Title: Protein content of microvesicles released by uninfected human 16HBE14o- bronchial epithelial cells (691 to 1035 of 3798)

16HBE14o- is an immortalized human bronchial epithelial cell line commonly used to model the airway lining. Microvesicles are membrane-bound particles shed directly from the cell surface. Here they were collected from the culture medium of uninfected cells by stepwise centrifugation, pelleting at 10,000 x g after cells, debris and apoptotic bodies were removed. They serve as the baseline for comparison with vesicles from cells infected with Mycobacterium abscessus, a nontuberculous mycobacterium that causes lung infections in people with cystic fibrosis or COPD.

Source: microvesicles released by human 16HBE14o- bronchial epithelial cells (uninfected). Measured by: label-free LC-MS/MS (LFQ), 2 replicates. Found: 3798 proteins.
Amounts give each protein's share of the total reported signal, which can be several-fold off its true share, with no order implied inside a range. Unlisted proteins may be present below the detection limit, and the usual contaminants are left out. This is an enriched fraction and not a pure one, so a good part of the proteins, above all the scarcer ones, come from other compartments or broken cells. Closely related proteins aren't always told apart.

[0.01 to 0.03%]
* ABCF1 [Q8NE71] | annotated in: cytoplasm and nucleus
* ACAD9 [Q9H845] | annotated in: mitochondrion
* ACADM [P11310] | annotated in: mitochondrion
* ACOT9 [Q9Y305] | annotated in: mitochondrion
* ACTL6A [O96019] | annotated in: nucleus
* ACTR2 [P61160] | annotated in: cytoplasm and cytoskeleton
* ADRM1 [Q16186] | annotated in: cytoplasm and nucleus
* AFG3L2 [Q9Y4W6] | annotated in: mitochondrion
* AGK [Q53H12] | annotated in: mitochondrion
* AIFM1 [O95831] | annotated in: mitochondrion and cytoplasm
* AIMP1 [Q12904] | annotated in: nucleus and cytoplasm
* AK2 [P54819] | annotated in: mitochondrion
* ALDH9A1 [P49189] | annotated in: cytoplasm and cytosol
* ANXA3 [P12429]
* ANXA7 [P20073]
* AP2B1 [P63010] | annotated in: cell membrane and membrane
* AP3B1 [O00203] | annotated in: cytoplasmic vesicle and clathrin-coated vesicle membrane
* APRT [P07741] | annotated in: cytoplasm
* ARF6 [P62330] | annotated in: cytoplasm and cytosol
* ARL1 [P40616] | annotated in: Golgi and membrane
* ARPC1B [O15143] | annotated in: cytoplasm and cytoskeleton
* ARPC2 [O15144] | annotated in: cytoplasm and cytoskeleton
* ARPC3 [O15145] | annotated in: cytoplasm and cytoskeleton
* ARPC4 [P59998] | annotated in: cytoplasm and cytoskeleton
* ASAH1 [Q13510] | annotated in: lysosome and secreted
* ATP1B1 [P05026] | annotated in: cell membrane and apical cell membrane
* ATP6V0D1 [P61421] | annotated in: membrane and lysosome
* ATP6V1B2 [P21281] | annotated in: apical cell membrane and melanosome
* ATP6V1G1 [O75348] | annotated in: apical cell membrane
* ATXN10 [Q9UBB4] | annotated in: cytoplasm and perinuclear region
* BCLAF1 [Q9NYF8] | annotated in: cytoplasm and nucleus
* BUB3 [O43684] | annotated in: nucleus and chromosome
* BZW1 [Q7L1Q6]
* CAD [P27708] | annotated in: cytoplasm and nucleus
* CAND1 [Q86VP6] | annotated in: cytoplasm and nucleus
* CBR1 [P16152] | annotated in: cytoplasm
* CBX5 [P45973] | annotated in: nucleus and chromosome
* CCAR2 [Q8N163] | annotated in: nucleus and cytoplasm
* CCNB1 [P14635] | annotated in: cytoplasm and nucleus
* CDA [P32320]
* CDKN2A [P42771] | annotated in: cytoplasm and nucleus
* CEP55 [Q53EZ4] | annotated in: cytoplasm and cytoskeleton
* CHMP4B [Q9H444] | annotated in: cytoplasm and cytosol
* CISD1 [Q9NZ45] | annotated in: mitochondrion
* CKMT1A [P12532] | annotated in: mitochondrion
* CLNS1A [P54105] | annotated in: cytoplasm and cytosol
* CLPP [Q16740] | annotated in: mitochondrion
* CLTB [P09497] | annotated in: cytoplasmic vesicle membrane and membrane
* CNN3 [Q15417]
* COLGALT1 [Q8NBJ5] | annotated in: endoplasmic reticulum
* COPA [P53621] | annotated in: cytoplasm and Golgi
* COPB1 [P53618] | annotated in: cytoplasm and Golgi
* COPB2 [P35606] | annotated in: cytoplasm and cytosol
* CORO1C [Q9ULV4] | annotated in: cell membrane and cell projection
* COX6A1 [P12074] | annotated in: mitochondrion
* COX7C [P15954] | annotated in: mitochondrion
* CRYZ [Q08257] | annotated in: cytoplasm
* CSDE1 [O75534] | annotated in: cytoplasm and stress granule
* CSNK2A1/CSNK2A3 [P68400] | annotated in: nucleus
* CSNK2B [P67870] | annotated in: nucleus
* CYCS [P99999] | annotated in: mitochondrion
* DARS2 [Q6PI48] | annotated in: mitochondrion
* DCUN1D5 [Q9BTE7] | annotated in: nucleus and cytoplasm
* DDX1 [Q92499] | annotated in: nucleus and cytoplasm
* DDX19A [Q9NUU7] | annotated in: cytoplasm and nucleus
* DDX46 [Q7L014] | annotated in: nucleus and cajal body
* DEK [P35659] | annotated in: nucleus
* DERL1 [Q9BUN8] | annotated in: endoplasmic reticulum
* DERL2 [Q9GZP9] | annotated in: endoplasmic reticulum
* DHCR24 [Q15392] | annotated in: endoplasmic reticulum and Golgi
* DHRS7 [Q9Y394] | annotated in: endoplasmic reticulum
* DHX30 [Q7L2E3] | annotated in: cytoplasm and mitochondrion
* DNAJA3 [Q96EY1] | annotated in: mitochondrion and cytoplasm
* DNAJB1 [P25685] | annotated in: cytoplasm and nucleus
* DNAJC3 [Q13217] | annotated in: endoplasmic reticulum
* DNMT1 [P26358] | annotated in: nucleus
* DPH2 [Q9BQC3]
* DPM3 [Q9P2X0] | annotated in: endoplasmic reticulum
* ECH1 [Q13011] | annotated in: mitochondrion and peroxisome
* ECI1 [P42126] | annotated in: mitochondrion
* EEF1E1 [O43324] | annotated in: cytoplasm and cytosol
* EFHD2 [Q96C19] | annotated in: membrane raft
* EFTUD2 [Q15029] | annotated in: nucleus
* EGFR [P00533] | annotated in: cell membrane and endoplasmic reticulum
* EIF1AX/EIF1AY [P47813] | annotated in: cytoplasm
* EIF3A [Q14152] | annotated in: cytoplasm
* EIF3B [P55884] | annotated in: cytoplasm and stress granule
* EIF3C/EIF3CL [Q99613] | annotated in: cytoplasm
* EIF3E [P60228] | annotated in: cytoplasm and nucleus
* EIF3H [O15372] | annotated in: cytoplasm
* EIF3I [Q13347] | annotated in: cytoplasm
* ELAVL1 [Q15717] | annotated in: cytoplasm and nucleus
* ELP1 [O95163] | annotated in: cytoplasm and nucleus
* EPPK1 [P58107] | annotated in: cytoplasm and cytoskeleton
* ESD [P10768] | annotated in: cytoplasm and cytoplasmic vesicle
* ESYT1 [Q9BSJ8] | annotated in: endoplasmic reticulum and cell membrane
* EWSR1 [Q01844] | annotated in: nucleus and cytoplasm
* F11R [Q9Y624] | annotated in: cell junction and tight junction
* F3 [P13726] | annotated in: membrane and secreted
* FAF2 [Q96CS3] | annotated in: cytoplasm and lipid droplet
* FAM3C [Q92520] | annotated in: secreted and cytoplasmic vesicle
* FKBP11 [Q9NYL4] | annotated in: membrane
* FLNC [Q14315] | annotated in: cytoplasm and membrane
* FLOT1 [O75955] | annotated in: cell membrane and endosome
* FUBP1 [Q96AE4] | annotated in: nucleus
* FUBP3 [Q96I24] | annotated in: nucleus
* FXR1 [P51114] | annotated in: cytoplasm and cytoplasmic ribonucleoprotein granule
* G3BP1 [Q13283] | annotated in: cytoplasm and cytosol
* G3BP2 [Q9UN86] | annotated in: cytoplasm and stress granule
* GALNT2 [Q10471] | annotated in: Golgi and secreted
* GALNT3 [Q14435] | annotated in: Golgi
* GCN1 [Q92616] | annotated in: cytoplasm
* GLO1 [Q04760]
* GLRX3 [O76003] | annotated in: cytoplasm and cytosol
* GMPS [P49915] | annotated in: cytoplasm and cytosol
* GNAI3 [P08754] | annotated in: cytoplasm and cell membrane
* GNB1 [P62873]
* GNG12 [Q9UBI6] | annotated in: cell membrane
* GORASP2 [Q9H8Y8] | annotated in: Golgi and endoplasmic reticulum
* GPI [P06744] | annotated in: cytoplasm and secreted
* GSR [P00390] | annotated in: mitochondrion and cytoplasm
* HADH [Q16836] | annotated in: mitochondrion
* HDAC1 [Q13547] | annotated in: nucleus
* HDAC2 [Q92769] | annotated in: nucleus and cytoplasm
* HDLBP [Q00341] | annotated in: cytoplasm and nucleus
* HEXB [P07686] | annotated in: lysosome and cytoplasmic vesicle
* HK1 [P19367] | annotated in: mitochondrion and cytoplasm
* HMGB2 [P26583] | annotated in: nucleus and chromosome
* HMOX2 [P30519] | annotated in: microsome membrane and endoplasmic reticulum
* HNRNPDL [O14979] | annotated in: nucleus and cytoplasm
* HNRNPH2 [P55795] | annotated in: nucleus and nucleoplasm
* HNRNPUL1 [Q9BUJ2] | annotated in: nucleus
* HSDL2 [Q6YN16] | annotated in: peroxisome and mitochondrion
* IARS1 [P41252] | annotated in: cytoplasm and cytosol
* IARS2 [Q9NSE4] | annotated in: mitochondrion
* ICAM1 [P05362] | annotated in: membrane
* IDH1 [O75874] | annotated in: cytoplasm and cytosol
* IDH3B [O43837] | annotated in: mitochondrion
* IDH3G [P51553] | annotated in: mitochondrion
* IFIH1 [Q9BYX4] | annotated in: cytoplasm and nucleus
* ILF2 [Q12905] | annotated in: nucleus and nucleolus
* ILKAP [Q9H0C8] | annotated in: cytoplasm
* INTS7 [Q9NVH2] | annotated in: nucleus and chromosome
* ITGAV [P06756] | annotated in: cell membrane and cell junction
* ITPR3 [Q14573] | annotated in: endoplasmic reticulum and cytoplasmic vesicle
* KARS1 [Q15046] | annotated in: cytoplasm and cytosol
* LAP3 [P28838] | annotated in: cytoplasm
* LBR [Q14739] | annotated in: nucleus and endoplasmic reticulum
* LGALS3BP [Q08380] | annotated in: secreted and extracellular space
* LIMA1 [Q9UHB6] | annotated in: cytoplasm and cell junction
* LUC7L2 [Q9Y383] | annotated in: nucleus and nucleoplasm
* M6PR [P20645] | annotated in: lysosome
* MANF [P55145] | annotated in: secreted and endoplasmic reticulum
* MAOA [P21397] | annotated in: mitochondrion
* MAP2K1 [Q02750] | annotated in: cytoplasm and cytoskeleton
* MAP2K3 [P46734]
* MAPK1 [P28482] | annotated in: cytoplasm and cytoskeleton
* MARCKS [P29966] | annotated in: cell membrane and cytoplasm
* MARS1 [P56192] | annotated in: cytoplasm and cytosol
* MAT2A [P31153]
* MCM6 [Q14566] | annotated in: nucleus and chromosome
* MDH1 [P40925] | annotated in: cytoplasm and cytosol
* MICOS10 [Q5TGZ0] | annotated in: mitochondrion
* MLEC [Q14165] | annotated in: endoplasmic reticulum
* MMUT [P22033] | annotated in: mitochondrion and cytoplasm
* MRPS7 [Q9Y2R9] | annotated in: mitochondrion
* MTCH2 [Q9Y6C9] | annotated in: mitochondrion
* MTX2 [O75431] | annotated in: mitochondrion
* MYBBP1A [Q9BQG0] | annotated in: cytoplasm and nucleus
* MYDGF [Q969H8] | annotated in: secreted and endoplasmic reticulum
* MYO6 [Q9UM54] | annotated in: Golgi and nucleus
* NAA15 [Q9BXJ9] | annotated in: cytoplasm and nucleus
* NAMPT [P43490] | annotated in: nucleus and cytoplasm
* NAP1L4 [Q99733] | annotated in: nucleus and cytoplasm
* NARS1 [O43776] | annotated in: cytoplasm
* NAT10 [Q9H0A0] | annotated in: nucleus and nucleolus
* NDUFA5 [Q16718] | annotated in: mitochondrion
* NDUFA6 [P56556] | annotated in: mitochondrion
* NDUFA7 [O95182] | annotated in: mitochondrion
* NDUFA8 [P51970] | annotated in: mitochondrion
* NDUFAB1 [O14561] | annotated in: mitochondrion
* NDUFB9 [Q9Y6M9] | annotated in: mitochondrion
* NDUFS2 [O75306] | annotated in: mitochondrion
* NDUFV1 [P49821] | annotated in: mitochondrion
* NOP2 [P46087] | annotated in: nucleus and nucleolus
* NOP58 [Q9Y2X3] | annotated in: nucleus and nucleolus
* NSF [P46459] | annotated in: cytoplasm
* NSUN2 [Q08J23] | annotated in: nucleus and nucleolus
* NT5E [P21589] | annotated in: cell membrane
* NUCB1 [Q02818] | annotated in: Golgi and cytoplasm
* NUDC [Q9Y266] | annotated in: cytoplasm and cytoskeleton
* NUDT21 [O43809] | annotated in: nucleus and cytoplasm
* NUP155 [O75694] | annotated in: nucleus and nuclear pore complex
* NUP93 [Q8N1F7] | annotated in: nucleus and nuclear pore complex
* OAT [P04181] | annotated in: mitochondrion
* OCIAD1 [Q9NX40] | annotated in: endosome
* OCIAD2 [Q56VL3] | annotated in: endosome and mitochondrion
* OGDH [Q02218] | annotated in: mitochondrion and nucleus
* OSTF1 [Q92882] | annotated in: cytoplasm
* PABPC4 [A0A7I2V4L7]
* PACSIN2 [Q9UNF0] | annotated in: cytoplasm and cytoskeleton
* PAFAH1B1 [P43034] | annotated in: cytoplasm and cytoskeleton
* PAFAH1B3 [Q15102] | annotated in: cytoplasm
* PALLD [Q8WX93] | annotated in: cytoplasm and cytoskeleton
* PARP1 [P09874] | annotated in: chromosome and nucleus
* PCYOX1 [Q9UHG3] | annotated in: lysosome
* PDCD6IP [Q8WUM4] | annotated in: cytoplasm and cytosol
* PDHA1 [P08559] | annotated in: mitochondrion
* PDHB [P11177] | annotated in: mitochondrion
* PDLIM1 [O00151] | annotated in: cytoplasm and cytoskeleton
* PDLIM5 [Q96HC4] | annotated in: postsynaptic density and presynapse
* PFKL [P17858] | annotated in: cytoplasm
* PGD [P52209] | annotated in: cytoplasm
* PHPT1 [Q9NRX4] | annotated in: cytoplasm
* PLAUR [Q03405] | annotated in: cell membrane and cell projection
* PLS3 [P13797] | annotated in: cytoplasm
* PNP [P00491] | annotated in: cytoplasm
* POLR2H [P52434] | annotated in: nucleus and nucleolus
* PPIF [P30405] | annotated in: mitochondrion
* PPIL1 [Q9Y3C6] | annotated in: nucleus
* PPL [O60437] | annotated in: cell junction and desmosome
* PRDX2 [P32119] | annotated in: cytoplasm
* PRDX4 [Q13162] | annotated in: cytoplasm and endoplasmic reticulum
* PRPF6 [O94906] | annotated in: nucleus and nucleoplasm
* PRPF8 [Q6P2Q9] | annotated in: nucleus
* PRSS1/PRSS3P2/PRSS2 [P07477] | annotated in: secreted and extracellular space
* PSMA1 [P25786] | annotated in: cytoplasm and nucleus
* PSMA3 [P25788] | annotated in: cytoplasm and nucleus
* PSMA4 [P25789] | annotated in: cytoplasm and nucleus
* PSMA6 [P60900] | annotated in: cytoplasm and nucleus
* PSMB6 [P28072] | annotated in: cytoplasm and nucleus
* PSMC4 [P43686] | annotated in: cytoplasm and nucleus
* PSMC5 [P62195] | annotated in: cytoplasm and nucleus
* PSMD11 [O00231] | annotated in: nucleus and cytoplasm
* PSMD12 [O00232]
* PSMD13 [Q9UNM6]
* PSMD7 [P51665]
* PSMD8 [P48556]
* PSME1 [Q06323]
* PSME3 [P61289] | annotated in: nucleus and cytoplasm
* PTCD1 [O75127] | annotated in: mitochondrion
* PYGB [P11216]
* RAB21 [Q9UL25] | annotated in: endoplasmic reticulum and Golgi
* RAB35 [Q15286] | annotated in: cell membrane and membrane
* RAC2 [P15153] | annotated in: cytoplasm
* RACGAP1 [Q9H0H5] | annotated in: nucleus and cytoplasm
* RANGAP1 [P46060] | annotated in: cytoplasm and nucleus
* RBBP7 [Q16576] | annotated in: nucleus
* RBM8A [Q9Y5S9] | annotated in: nucleus and cytoplasm
* RCC2 [Q9P258] | annotated in: nucleus and nucleolus
* RCN2 [Q14257] | annotated in: endoplasmic reticulum
* RDH11 [Q8TC12] | annotated in: endoplasmic reticulum
* RER1 [O15258] | annotated in: Golgi
* RNF213 [Q63HN8] | annotated in: cytoplasm and cytosol
* RNH1 [P13489] | annotated in: cytoplasm and nucleus
* ROMO1 [P60602] | annotated in: mitochondrion
* RPA1 [P27694] | annotated in: nucleus and pml body
* RPA2 [P15927] | annotated in: nucleus and pml body
* RPA3 [P35244] | annotated in: nucleus
* RPS6KA3 [P51812] | annotated in: nucleus and cytoplasm
* RRBP1 [Q9P2E9] | annotated in: endoplasmic reticulum
* RTRAF [Q9Y224] | annotated in: nucleus and cytoplasm
* S100A14 [Q9HCY8] | annotated in: cytoplasm
* SARS1 [P49591] | annotated in: cytoplasm and nucleus
* SBDS [Q9Y3A5] | annotated in: cytoplasm and nucleus
* SCAMP2 [O15127] | annotated in: Golgi and recycling endosome membrane
* SCRN1 [Q12765] | annotated in: cytoplasm
* SDHB [P21912] | annotated in: mitochondrion
* SEC13 [P55735] | annotated in: cytoplasmic vesicle and copii-coated vesicle membrane
* SEC61G [P60059] | annotated in: endoplasmic reticulum
* SEPTIN11 [Q9NVA2] | annotated in: cytoplasm and cytoskeleton
* SEPTIN7 [Q16181] | annotated in: cytoplasm and chromosome
* SF1 [Q15637] | annotated in: nucleus
* SF3A1 [Q15459] | annotated in: nucleus
* SF3B1 [O75533] | annotated in: nucleus
* SF3B3 [Q15393] | annotated in: nucleus
* SF3B4 [Q15427] | annotated in: nucleus
* SGPL1 [O95470] | annotated in: endoplasmic reticulum
* SLC25A4 [P12235] | annotated in: mitochondrion and membrane
* SLC2A1 [P11166] | annotated in: cell membrane and melanosome
* SLC39A7 [Q92504] | annotated in: endoplasmic reticulum and Golgi
* SLC7A5 [Q01650] | annotated in: apical cell membrane and cell membrane
* SLIRP [Q9GZT3] | annotated in: mitochondrion and nucleus
* SMARCA5 [O60264] | annotated in: nucleus and chromosome
* SMC4 [Q9NTJ3] | annotated in: nucleus and cytoplasm
* SMS [P52788]
* SNRNP70 [P08621] | annotated in: nucleus and nucleoplasm
* SNRPA [P09012] | annotated in: nucleus
* SNRPG/SNRPGP15 [P62308] | annotated in: cytoplasm and cytosol
* SNX3 [O60493] | annotated in: early endosome and cytoplasmic vesicle
* SOD2 [P04179] | annotated in: mitochondrion
* SPARC [P09486] | annotated in: secreted and extracellular space
* SRM [P19623]
* SRP14 [P37108] | annotated in: cytoplasm
* SRP68 [Q9UHB9] | annotated in: cytoplasm and nucleus
* SRP9 [P49458] | annotated in: cytoplasm
* SRRT [Q9BXP5] | annotated in: nucleus and nucleoplasm
* SRSF9 [Q13242] | annotated in: nucleus
* SSB [P05455] | annotated in: nucleus
* SSRP1 [Q08945] | annotated in: nucleus and nucleolus
* STRN4 [Q9NRL3] | annotated in: cytoplasm
* STT3A [P46977] | annotated in: endoplasmic reticulum
* STX5 [Q13190] | annotated in: endoplasmic reticulum and Golgi
* SUCLA2 [Q9P2R7] | annotated in: mitochondrion
* SUGT1 [Q9Y2Z0] | annotated in: cytoplasm and nucleus
* SURF6 [O75683] | annotated in: nucleus and nucleoplasm
* TARS1 [P26639] | annotated in: cytoplasm
* TAX1BP3 [O14907] | annotated in: cytoplasm and nucleus
* TBCB [Q99426] | annotated in: cytoplasm and cytoskeleton
* TFAM [Q00059] | annotated in: mitochondrion
* THRAP3 [Q9Y2W1] | annotated in: nucleus and nucleoplasm
* TJP2 [Q9UDY2] | annotated in: cell junction and adherens junction
* TK1 [P04183] | annotated in: cytoplasm
* TKT [P29401]
* TMCO1 [Q9UM00] | annotated in: endoplasmic reticulum and Golgi
* TMED4 [Q7Z7H5] | annotated in: endoplasmic reticulum
* TMED5 [Q9Y3A6] | annotated in: endoplasmic reticulum and Golgi
* TMEM126A [Q9H061] | annotated in: mitochondrion
* TOMM6 [Q96B49] | annotated in: mitochondrion
* TOP2A [P11388] | annotated in: cytoplasm and nucleus
* TOR1AIP1 [Q5JTV8] | annotated in: nucleus
* TRA2A [Q13595] | annotated in: nucleus
* TRMT112 [Q9UI30] | annotated in: nucleus and nucleoplasm
* TSFM [P43897] | annotated in: mitochondrion
* TTLL12 [Q14166] | annotated in: cytoplasm and midbody
* TUBB3 [Q13509] | annotated in: cytoplasm and cytoskeleton
* UBA2 [Q9UBT2] | annotated in: cytoplasm and nucleus
* UBE2L3 [P68036] | annotated in: nucleus and cytoplasm
* UBE2M [P61081]
* UBXN1 [Q04323] | annotated in: cytoplasm
* UGGT1 [Q9NYU2] | annotated in: endoplasmic reticulum
* UPF1 [Q92900] | annotated in: cytoplasm and p-body
* UQCR10 [Q9UDW1] | annotated in: mitochondrion
* UQCRQ [O14949] | annotated in: mitochondrion
* USP5 [P45974] | annotated in: cytoplasm and stress granule
* VARS1 [P26640]
* VASP [P50552] | annotated in: cytoplasm and cytoskeleton
* VCL [P18206] | annotated in: cell membrane and cell junction
* VPS26A [O75436] | annotated in: cytoplasm and endosome membrane
* VPS29 [Q9UBQ0] | annotated in: cytoplasm and membrane
* WARS1 [P23381] | annotated in: cytoplasm
* WASHC4 [Q2M389] | annotated in: early endosome
* XPO1 [O14980] | annotated in: cytoplasm and nucleus
* ZC3HAV1 [Q7Z2W4] | annotated in: cytoplasm and nucleus
* ZMPSTE24 [O75844] | annotated in: endoplasmic reticulum and nucleus